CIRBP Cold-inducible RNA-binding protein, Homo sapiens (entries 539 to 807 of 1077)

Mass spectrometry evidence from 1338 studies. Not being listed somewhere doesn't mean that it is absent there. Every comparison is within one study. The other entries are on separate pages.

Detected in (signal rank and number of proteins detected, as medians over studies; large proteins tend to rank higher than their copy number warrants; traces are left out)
• OCI cells: #1300 of 2900 (1 study)
• HSC-6 cells: #1400 of 3200 (1 study)
• Patu-T cells: #1300 of 2800 (1 study)
• SET-2 cells: #1900 of 5900 (1 study)
• macrophages: #1500 of 3900 (1 study)
• OE33 cells: #1700 of 4600 (2 studies, 980 to 2300)
• Caco-2 cells (Homo sapiens with Severe acute respiratory syndrome coronavirus 2): #1800 of 5100 (4 studies, 1100 to 3200)
• HL-60 cells: #1700 of 4600 (6 studies, 170 to 3400)
• MFM223 and MDA-MB-231 cells: #2100 of 6900 (1 study)
• ECRF24 cells: #1400 of 3300 (1 study)
• RC-K8 cells: #2200 of 7800 (1 study)
• olfactory mucosa: #1400 of 3300 (1 study)
• germinal vesicle oocytes: #1900 of 6000 (1 study)
• KM12L4a cells: #1900 of 5600 (1 study)
• A549 cells: #2000 of 6400 (23 studies, middle half 1600 to 2400)
• KARPAS-45 cells: #1400 of 3400 (1 study)
• meningioma: #1200 of 2100 (1 study)
• LS180 cells: #2600 of 11000 (1 study)
• carotid atherosclerotic plaque: #1700 of 4400 (1 study)
• SGBS preadipocytes: #1300 of 2600 (1 study)
• HSB-2 cells: #1400 of 3300 (1 study)
• CuFi-5 cells: #1500 of 3700 (1 study)
• MM6 cells: #1900 of 5900 (1 study)
• gingival crevicular fluid (Homo sapiens with microbial community): #1200 of 2500 (1 study)
• pelvis: #1900 of 5400 (1 study)
• ACHN cells: #1500 of 3400 (1 study)
• cerebellum: #1500 of 3500 (4 studies, 900 to 2500)
• HFF-1 cells (Homo sapiens with Human betaherpesvirus 5): #1800 of 5100 (1 study)
• H1792 cells: #1400 of 2900 (1 study)
• right atrium: #1800 of 5200 (2 studies, 1800 to 1900)
• HEL92.1.7 cells: #1900 of 5800 (1 study)
• oral squamous cell carcinoma tissue: #1100 of 1700 (1 study)
• SUIT-2 cells: #1200 of 2300 (2 studies, 1100 to 1300)
• heart left ventricle: #1700 of 4300 (4 studies, 1200 to 2800)
• lymph node perfusate: #980 of 1500 (1 study)
• U2OS cells: #1800 of 5200 (18 studies, middle half 1300 to 2200)
• H460 cells: #1800 of 4800 (2 studies, 1100 to 2400)
• bone marrow stromal stem cells: #1600 of 3700 (1 study)
• ML-2 cells: #2000 of 5800 (1 study)
• mature scar: #960 of 1400 (1 study)
• skin mast cells: #1400 of 2900 (1 study)
• MO3.13 cells: #1300 of 2400 (2 studies, 570 to 2000)
• adipocytes: #1400 of 3000 (1 study)
• CHLA-266 cells: #1400 of 2700 (1 study)
• HepAD38 cells: #1700 of 4400 (1 study)
• CD3+ T cells: #1400 of 3100 (1 study)
• CaOV3 cells: #1800 of 5000 (1 study)
• NB4 cells: #1800 of 4900 (2 studies, 1800 to 1900)
• MDA-MB-436 cells: #1100 of 1600 (1 study)
• GP2d cells: #2100 of 6200 (1 study)
• chorionic villi: #1000 of 1500 (1 study)
• conventional CD4+ T cells: #1400 of 3000 (1 study)
• monocyte-derived mature dendritic cells (Homo sapiens with Human alphaherpesvirus 1): #1600 of 3900 (1 study)
• intestinal epithelial cell monolayers: #1900 of 5500 (1 study)
• CD4+ CAR-T cells: #1900 of 5100 (1 study)
• MCF7 and T47D cells: #2300 of 7400 (1 study)
• cancer cell lines: #2200 of 6900 (2 studies, 1000 to 3400)
• pancreatic stellate cells: #1400 of 2600 (2 studies, 340 to 2400)
• MOLT-16 cells: #1500 of 3400 (1 study)
• SW1463 cells: #2500 of 8600 (1 study)
• BT12 cells: #1300 of 2400 (1 study)
• HPAC cells: #1300 of 2400 (3 studies, 1300 to 1600)
• frontal cortex: #1700 of 4100 (3 studies, 1100 to 2000)
• monocyte-derived mature dendritic cells (Homo sapiens with Human alphaherpesvirus 2): #1700 of 3900 (1 study)
• gastric tumor tissue immune cells: #1100 of 1600 (1 study)
• bone marrow mesenchymal stem cells: #2000 of 5500 (2 studies, 1500 to 2500)
• KM12 cells: #2000 of 5500 (2 studies, 1100 to 2900)
• Tig120 fibroblasts: #1600 of 3500 (1 study)
• outer annulus fibrosus: #1100 of 1500 (1 study)
• mesangial cells: #2200 of 6800 (1 study)
• monocyte-derived mature dendritic cells: #1700 of 3900 (1 study)
• prostate tumor orthograft (Homo sapiens with Mus musculus): #1500 of 3000 (1 study)
• endothelial cells: #1800 of 4300 (1 study)
• myocardium: #1500 of 2800 (1 study)
• ERα-CALUX cells: #1900 of 4700 (1 study)
• colon mucosa: #1500 of 3100 (2 studies, 1400 to 1700)
• SNU-C5 cells: #2500 of 8000 (1 study)
• THP-1 macrophages (Homo sapiens with Vaccinia virus): #2300 of 7200 (1 study)
• ovarian carcinoma: #1800 of 4400 (1 study)
• MUTZ-3 cells: #1800 of 4200 (1 study)
• CD8+ CAR-T cells: #2200 of 6400 (1 study)
• SNU-C5 cells (Homo sapiens with Escherichia coli): #2700 of 9100 (1 study)
• craniopharyngioma: #2000 of 5300 (1 study)
• CD4+CCR6+ T cells: #2000 of 5000 (1 study)
• interventricular septum: #2100 of 5400 (1 study)
• metastatic tumor: #1300 of 2100 (1 study)
• Caki-1 cells: #1500 of 2800 (2 studies)
• monocytes: #1500 of 3000 (3 studies, 1100 to 1600)
• Burkitt lymphoma tumor: #2000 of 4900 (1 study)
• UM-UC-3 cells: #1800 of 4100 (2 studies)
• colorectal cancer organoids: #2200 of 6200 (1 study)
• olfactory bulb: #1600 of 3000 (2 studies, 1100 to 2000)
• HEK293T cells (Homo sapiens with Severe acute respiratory syndrome coronavirus 2): #2100 of 5200 (1 study)
• NCI-H1568 cells: #2400 of 7200 (1 study)
• activated CD4+ T cells: #1700 of 3400 (1 study)
• peripheral blood leukocytes: #1800 of 4100 (1 study)
• valve interstitial cells: #2500 of 7600 (1 study)
• skull: #1900 of 4200 (2 studies, 1700 to 2000)
• PSN1 cells: #2700 of 8900 (1 study)
• H1688 cells: #1300 of 2200 (1 study)
• H226 cells: #1600 of 3100 (1 study)
• colorectal tumor: #1800 of 4000 (5 studies, 1300 to 3700)
• Huh-7 Lunet cells: #1500 of 2700 (1 study)
• OCI-AML2 cells: #2300 of 6100 (1 study)
• blood neutrophils: #1800 of 3900 (2 studies, 1500 to 2200)
• blood platelets: #1700 of 3200 (3 studies, 1200 to 2700)
• CA1 region of hippocampus: #2200 of 5300 (1 study)
• A-498 cells: #2200 of 5300 (2 studies, 1700 to 2600)
• BEAS-2B cells: #2100 of 5100 (2 studies, 840 to 3400)
• C3A cells: #1700 of 3400 (1 study)
• A549 cells (Homo sapiens with Simian adenovirus Y25 with Severe acute respiratory syndrome coronavirus 2): #2400 of 6400 (1 study)
• intrahepatic cholangiocarcinoma cell lines: #1500 of 2700 (1 study)
• substantia nigra: #2100 of 5000 (2 studies, 1700 to 2600)
• A431/CCKBR cells: #1800 of 3500 (1 study)
• HK-2 cells (Homo sapiens with Severe acute respiratory syndrome coronavirus 2): #2000 of 4300 (1 study)
• temporal cortex: #2100 of 4800 (2 studies, 1600 to 2600)
• endometrium: #1900 of 4000 (1 study)
• Calu-3 cells: #2600 of 7400 (2 studies, 2300 to 2800)
• HFFF-TERT fibroblasts (Homo sapiens with Human betaherpesvirus 5): #2500 of 7000 (2 studies, 2400 to 2600)
• SU.86.86 cells: #2700 of 7900 (1 study)
• alveolar type 2 epithelial cells: #1500 of 2600 (1 study)
• induced hepatocytes: #2300 of 5900 (1 study)
• liver: #2100 of 4800 (14 studies, middle half 1800 to 2700)
• iris: #1600 of 2800 (1 study)
• MCF10A cells: #2100 of 4900 (8 studies, middle half 1300 to 2300)
• Huh7 cells (Homo sapiens with Severe acute respiratory syndrome coronavirus 2): #2700 of 7600 (1 study)
• Capan-2 cells: #1800 of 3600 (2 studies, 1500 to 2200)
• MDA-MB-468 cells: #2200 of 5400 (4 studies, 1400 to 4100)
• CHME3 cells: #1900 of 3800 (1 study)
• SNU-387 cells: #2400 of 6300 (2 studies, 1600 to 3300)
• N/TERT-1 keratinocytes: #2600 of 6900 (1 study)
• pancreatic tumor epithelium: #1700 of 3200 (1 study)
• hippocampus: #2000 of 4200 (3 studies, 1300 to 2400)
• placental villi: #1800 of 3200 (1 study)
• SiHa cells (Homo sapiens with Human papillomavirus type 16): #1900 of 3900 (1 study)
• myospheres: #1500 of 2500 (1 study)
• D283 Med cells: #3000 of 9600 (1 study)
• placental villi (Homo sapiens with Zika virus): #1800 of 3200 (1 study)
• WM-266-4 cells: #1600 of 2500 (1 study)
• VM-Cub-1 cells: #1500 of 2400 (1 study)
• LN-229 cells: #1700 of 2900 (1 study)
• Caki-2 cells: #1800 of 3300 (1 study)
• medulla oblongata: #1700 of 2900 (1 study)
• hTERT-BJ-5ta fibroblasts: #1500 of 2300 (1 study)
• liver spheroids: #2400 of 5900 (1 study)
• meninges: #1700 of 2800 (2 studies)
• meibomian gland carcinoma cells: #2000 of 3800 (1 study)
• left atrial appendage: #1500 of 2200 (1 study)
• HBEC3-KT cells: #2200 of 4600 (1 study)
• renal proximal tubular epithelial cells: #2800 of 7500 (1 study)
• JSQ-3 cells: #1900 of 3300 (1 study)
• SCC-25 cells: #1900 of 3300 (1 study)
• hepatocyte-like cells: #1900 of 3300 (1 study)
• hepatocyte spheroids: #1800 of 3200 (1 study)
• renal proximal tubular epithelial cells (Homo sapiens with BK polyomavirus): #2800 of 7500 (1 study)
• perirhinal cortex: #2300 of 4900 (1 study)
• white matter: #2000 of 3600 (3 studies, 670 to 2600)
• primary hepatocytes: #2400 of 5400 (2 studies, 1800 to 3000)
• Flp-In T-REx 293 cells: #3000 of 8300 (1 study)
• BT-20 cells: #2500 of 6000 (2 studies, 1300 to 3800)
• organotypic epidermis: #2700 of 6700 (1 study)
• 2-cell embryo: #2600 of 6100 (1 study)
• hepatocytes: #2100 of 4100 (7 studies, 1400 to 2300)
• stratum corneum: #2000 of 3500 (1 study)
• naive pluripotent stem cells: #2200 of 4300 (1 study)
• Calu-3 cells (Homo sapiens with Severe acute respiratory syndrome coronavirus 2): #2900 of 7400 (3 studies, 2300 to 3100)
• HPNE cells: #2300 of 4900 (1 study)
• internal thoracic artery endothelial cells: #1800 of 3000 (1 study)
• BxPC-3 cells: #1600 of 2400 (1 study)
• urothelial tumoroids: #2100 of 3800 (1 study)
• SW1990 cells: #2800 of 7000 (1 study)
• AsPC-1 cells: #2500 of 5300 (2 studies, 2100 to 2800)
• NCI-H838 cells: #1900 of 3100 (1 study)
• HLE-B3 cells: #2300 of 4600 (1 study)
• U1 cells (Homo sapiens with Human immunodeficiency virus 1): #2700 of 6400 (1 study)
• urothelial tumor cells: #2100 of 3700 (1 study)
• brain microvascular endothelial cells: #2500 of 5300 (3 studies, 700 to 2600)
• dermal microvascular endothelial cells: #2800 of 6700 (2 studies, 1400 to 4200)
• trophoblast stem cells: #2500 of 5200 (2 studies, 2300 to 2700)
• SK-MEL-28 cells: #3600 of 11000 (1 study)
• A549-ACE2 cells (Homo sapiens with Severe acute respiratory syndrome-related coronavirus): #2600 of 5700 (1 study)
• RERF-LC-KJ cells: #2000 of 3300 (1 study)
• N/TERT keratinocytes: #2400 of 4700 (1 study)
• low-grade serous ovarian cancer cells: #2000 of 3400 (1 study)
• pancreatic cancer cells: #2800 of 6300 (3 studies, 2500 to 5000)
• ovarian clear cell carcinoma cells: #2700 of 6100 (1 study)
• RD cells (Homo sapiens with Enterovirus A71): #1800 of 2600 (1 study)
• SU-DIPGXIII cells: #1800 of 2600 (1 study)
• colon submucosa/wall: #1900 of 3000 (1 study)
• HPAF-II cells: #2200 of 3800 (2 studies, 1700 to 2600)
• mature monocyte-derived dendritic cells: #2200 of 3800 (1 study)
• THP-1 cells (Homo sapiens with Semliki Forest virus): #2500 of 4900 (1 study)
• A549 cells (Homo sapiens with Human adenovirus C serotype 5): #2700 of 5600 (1 study)
• A549 cells (Homo sapiens with Severe acute respiratory syndrome coronavirus 2): #2400 of 4500 (3 studies, 1100 to 3000)
• OECM-1 cells: #3000 of 6700 (1 study)
• EA.hy926 cells: #3200 of 7900 (2 studies, 710 to 5800)
• thoracic aorta: #3000 of 6800 (1 study)
• skull bone marrow: #2400 of 4300 (1 study)
• prefrontal cortex: #3400 of 8500 (1 study)
• intestinal organoid monolayers (Homo sapiens with microbial community): #2900 of 6300 (1 study)
• platelets: #2200 of 3500 (3 studies, 1500 to 2300)
• OV81.2 cells: #3100 of 7200 (1 study)
• QH cells: #2200 of 3500 (1 study)
• TEX cells: #3100 of 6800 (1 study)
• urothelial cells (Homo sapiens with BK polyomavirus): #3300 of 7500 (1 study)
• Panc 10.05 cells: #2800 of 5500 (1 study)
• entorhinal cortex: #2600 of 4800 (1 study)
• OKF6/TERT1 cells: #2400 of 4100 (1 study)
• urothelial cells: #3300 of 7500 (1 study)
• iPSC-derived retinal pigment epithelium: #3300 of 7600 (1 study)
• mature monocyte-derived dendritic cells (Homo sapiens with human herpesvirus 1): #2300 of 3800 (1 study)
• trophectoderm-like cells: #3600 of 8600 (1 study)
• PEO1 cells: #3000 of 6300 (1 study)
• SCC61 cells: #2200 of 3300 (1 study)
• mature monocyte-derived dendritic cells (Homo sapiens with human herpesvirus 2): #2400 of 3800 (1 study)
• cultured adipocytes: #3000 of 6000 (1 study)
• hippocampal graft (Homo sapiens with Mus musculus): #3400 of 7600 (1 study)
• neutrophils: #2800 of 5000 (1 study)
• HaCaT cells (Homo sapiens with Human alphaherpesvirus 1): #3000 of 5800 (1 study)
• KBM-7 cells: #3500 of 7500 (1 study)
• GAMG cells: #3400 of 7000 (2 studies)
• Huh7 cells (Homo sapiens with SARS coronavirus): #3300 of 6500 (1 study)
• pelvis bone marrow: #3000 of 5500 (1 study)
• fibroblasts (Homo sapiens with Murine respirovirus): #3600 of 7300 (1 study)
• NCI-H23 cells: #3200 of 6100 (2 studies, 2300 to 4200)
• SNU-423 cells: #3600 of 6600 (1 study)
• cultured breast cell line: #3700 of 6900 (1 study)
• VL-17A cells: #3500 of 6100 (1 study)
• patient-derived tumoroids: #3700 of 6600 (1 study)
• placenta barrier model: #3900 of 7000 (1 study)
• vertebra bone marrow: #3500 of 5400 (1 study)
• bronchial epithelial cells (Homo sapiens with Severe acute respiratory syndrome-related coronavirus): #3500 of 5400 (1 study)
• cervical squamous cell carcinoma cells: #3900 of 6300 (1 study)
• pleura: #3700 of 5500 (1 study)
• Huh7 cells (Homo sapiens with MERS coronavirus): #4400 of 6900 (1 study)

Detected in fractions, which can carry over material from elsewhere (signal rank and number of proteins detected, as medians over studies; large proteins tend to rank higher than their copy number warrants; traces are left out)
• REH cells, nucleus: #89 of 1400 (1 study)
• HEK293F cells, sucrose cushion pellet: #110 of 2000 (1 study)
• palmar fascia, decellularized extracellular matrix: #65 of 430 (1 study)
• MDA-MB-231 cells, nucleus: #230 of 4600 (1 study)
• HEK293F cells, nucleus: #270 of 5100 (1 study)
• BEAS-2B cells, nucleus: #240 of 3600 (1 study)
• Jurkat cells, nucleus: #190 of 1900 (1 study)
• HEK293 cells, nucleus: #160 of 1200 (1 study)
• KG-1a cells, SMA-resistant membranes: #250 of 2700 (1 study)
• HL-60 cells, nucleus: #210 of 1900 (1 study)
• neuroblastoma tumoroids, culture medium: #170 of 1200 (1 study)
• U2OS cells, nucleus: #250 of 2300 (2 studies, 240 to 270)
• BLaER1 cells, chromatin: #420 of 4800 (1 study)
• HEK293 cells, Sarkosyl-soluble fraction: #360 of 3300 (1 study)
• U2OS cells, chromatin: #400 of 3600 (2 studies, 390 to 410)
• blood, depleted of abundant proteins: #220 of 1100 (1 study)
• 1411H cells, culture medium: #220 of 990 (1 study)
• HEK293 cells, nucleoplasm: #430 of 3700 (2 studies, 380 to 470)
• skin, amyloid fibril extract: #300 of 1900 (1 study)
• HEK293 cells, chromatin: #490 of 4500 (1 study)
• HEK293F cells, cytosol: #410 of 2900 (1 study)
• A549 cells, nucleus: #320 of 1500 (1 study)
• IMR-90 cells, soluble fraction: #740 of 7100 (1 study)
• breast cancer cell lines, culture medium: #340 of 1500 (1 study)
• iPSC-derived motor neurons, synaptosomes: #510 of 3300 (1 study)
• kidney organoids, extracellular matrix: #530 of 3500 (1 study)
• LS1034 cells, culture medium: #680 of 5700 (1 study)
• SU-DHL-5 cells, chromatin: #530 of 3400 (1 study)
• naive pluripotent stem cells, chromatin: #690 of 5600 (1 study)
• HEK293F cells, microsomes: #570 of 3500 (1 study)
• MDA-MB-231 cells, membranes: #640 of 4300 (1 study)
• frontal cortex, sarkosyl-insoluble fraction: #460 of 2100 (1 study)
• myotubes, culture medium: #520 of 2500 (1 study)
• fetal cortex cerebroids, cellular CHAPS-soluble fraction: #540 of 2700 (1 study)